Title: Schizosaccharomyces pombe qrs1 – Probable glutamine--tRNA ligase

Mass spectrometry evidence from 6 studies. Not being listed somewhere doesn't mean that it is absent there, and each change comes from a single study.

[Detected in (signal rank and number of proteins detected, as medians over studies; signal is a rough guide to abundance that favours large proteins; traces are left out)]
* cultured cells | #410 of 1800 (4 studies, 140 to 480)

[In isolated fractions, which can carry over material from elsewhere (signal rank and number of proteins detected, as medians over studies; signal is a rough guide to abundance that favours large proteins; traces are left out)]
* cultured cells, culture medium | #570 of 2800 (1 study)

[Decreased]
* thiamine (6 h, slp1 repression) vs 0 h [fission yeast p41-nmt1:slp1 cells grown in EMM]: 1.5x (n=4)
* phosphate-free medium for 12 h vs before starvation [Schizosaccharomyces pombe whole-cell lysates]: 1.4x
* phosphate-free medium for 24 h vs before starvation [Schizosaccharomyces pombe whole-cell lysates]: 1.6x